# ung – Uracil-DNA glycosylase, Staphylococcus aureus [Q2G0J7]

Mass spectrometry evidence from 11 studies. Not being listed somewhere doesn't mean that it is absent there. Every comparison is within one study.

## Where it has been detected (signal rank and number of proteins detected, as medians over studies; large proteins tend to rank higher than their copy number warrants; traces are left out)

cultured cells | no. 990 of 1600 (9 studies, middle half 700 to 1000)

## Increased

6 h vs 3 h of growth — secreted proteins from Staphylococcus aureus USA300 LAC cultures grown in TSB — 1.6-fold (n=4)
16 h vs 3 h of growth — secreted proteins from Staphylococcus aureus USA300 LAC cultures grown in TSB — 2.3-fold (n=4)
cefazolin (16 µg/mL) vs untreated — Staphylococcus aureus USA300 JE2 cultures in BHI broth — 1.6-fold (n=3)

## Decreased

pooled human serum (2 h) vs RPMI 1640 medium (2 h) — Staphylococcus aureus strain BPH2819 cultured cells — 2-fold (n=6)